## LUC7L2 Luc7-like protein in Bos taurus

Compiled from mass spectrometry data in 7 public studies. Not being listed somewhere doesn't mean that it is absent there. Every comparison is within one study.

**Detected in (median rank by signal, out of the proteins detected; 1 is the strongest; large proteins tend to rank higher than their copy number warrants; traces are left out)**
* myoblasts [rank 480 of 4800 (1 study)]
* granulosa cells [rank 1400 of 4100 (1 study)]
* cumulus cells [rank 1100 of 2100 (1 study)]
* peripheral blood lymphocytes [rank 990 of 1900 (1 study)]
* rumen epithelium [rank 1700 of 3000 (1 study)]
* kidney [rank 2200 of 5200 (1 study)]
* arcuate nucleus [rank 2200 of 4300 (1 study)]

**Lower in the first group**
* conventional differentiation medium vs undifferentiated myoblasts in myoblast medium, in primary bovine myoblast lines derived from skeletal muscle and expanded in culture: 1.6x (n=2)